# Zea mays LOC100272318 (RNA-binding protein CP33 chloroplastic)

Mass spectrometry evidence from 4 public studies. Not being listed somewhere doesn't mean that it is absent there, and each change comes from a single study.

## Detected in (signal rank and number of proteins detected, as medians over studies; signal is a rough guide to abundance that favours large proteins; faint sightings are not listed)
- leaf (Zea mays with Bipolaris maydis)	no. 370 of 680 (1 study)
- leaf	no. 950 of 1500 (3 studies, 830 to 960)

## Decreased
- PEG osmotic stress vs control in sensitive line [leaves of popcorn maize seedlings of the osmotic-sensitive inbred line 1877-3]: 11-fold (n=3)